# Undeclared human proteins in unused commercial IVF embryo culture medium (Product B)

These samples are unused monophasic embryo culture medium from a second commercial manufacturer, taken from several production lots. The medium is supplemented with human serum albumin purified from donor plasma, which is its only declared protein. Other human proteins found here were not listed on the label and likely arrived with the albumin.

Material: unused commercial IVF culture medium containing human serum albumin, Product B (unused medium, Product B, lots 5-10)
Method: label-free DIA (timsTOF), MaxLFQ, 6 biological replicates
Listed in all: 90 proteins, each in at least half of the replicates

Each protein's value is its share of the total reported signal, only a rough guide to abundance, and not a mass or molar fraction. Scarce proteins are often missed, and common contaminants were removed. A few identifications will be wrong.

ALB: 35%; HP/HPR: 21%; HPX: 13%; AFM: 4.3%; A1BG: 3.6%; AHSG: 2.2%; HBB: 2.2%; ORM1: 2.2%; APOH: 2%; ORM2: 1.5%; HBA1: 1.4%; APOA2: 1%; PGLYRP2: 0.93%.
AMBP: 0.91%; TF: 0.84%; LRG1: 0.74%; TTR: 0.63%; AZGP1: 0.59%; RBP4: 0.46%; SERPING1: 0.45%; CP: 0.31%; KNG1: 0.31%; SERPINA7: 0.22%; APOD: 0.19%; APOM: 0.16%; ATRN: 0.16%.
FETUB: 0.16%; APOC1: 0.15%; C1RL: 0.14%; APOC3: 0.14%; GC: 0.14%; AGT: 0.13%; SERPINF2: 0.11%; IGKC: 0.1%; SERPINC1: 0.099%; HBD: 0.085%; LCAT: 0.081%; APOC2: 0.08%; SERPINA1: 0.078%.
SHBG: 0.071%; CD14: 0.063%; DEFA3/DEFA1: 0.062%; APOA1: 0.061%; BTD: 0.06%; CD44: 0.058%; CA1: 0.056%; CPN2: 0.053%; SERPINA3: 0.052%; SERPINA6: 0.05%; LUM: 0.044%; GP1BA: 0.043%, found in 5 of 6; SAA4: 0.039%.
PI16: 0.034%; GGH: 0.034%; BCHE: 0.032%; VASN: 0.03%; GPLD1: 0.026%; IL1RAP: 0.025%; IGHA1: 0.024%; AOC3: 0.024%; ITIH4: 0.024%; C2: 0.024%; PEPD: 0.024%; C4A/C4B: 0.023%; CPB2: 0.022%.
PLXDC2: 0.021%; CRISP3: 0.02%; KLKB1: 0.019%; PVR: 0.019%; LYVE1: 0.018%; VNN1: 0.018%; CFD: 0.017%, found in 5 of 6; PRG4: 0.016%; HPR: 0.014%; SELENOP: 0.013%; CNDP1: 0.012%; PLTP: 0.011%; CPN1: 0.011%.
SELL: 0.01%, found in 5 of 6; DPP4: 0.0092%; ALCAM: 0.0085%, found in 4 of 6; ICAM1: 0.0081%; PTPRG: 0.0076%, found in 4 of 6; CTBS: 0.0062%; CDH1: 0.0057%, found in 4 of 6; HGFAC: 0.0053%, found in 5 of 6; ICAM2: 0.0052%, found in 4 of 6; MCAM: 0.0052%; PTGDS: 0.0043%, found in 5 of 6; ANPEP: 0.0033%, found in 4 of 6.

Haptoglobin, hemopexin, afamin and alpha-1B-glycoprotein follow albumin at the top, as expected for proteins that co-purify with albumin from plasma. Hemoglobin beta and alpha rank high, which indicates red-cell-derived material in the source plasma. Lower down, platelet glycoprotein Ib alpha and endothelial adhesion molecules such as ICAM2 and CD166 suggest traces of blood cell and vessel-derived material.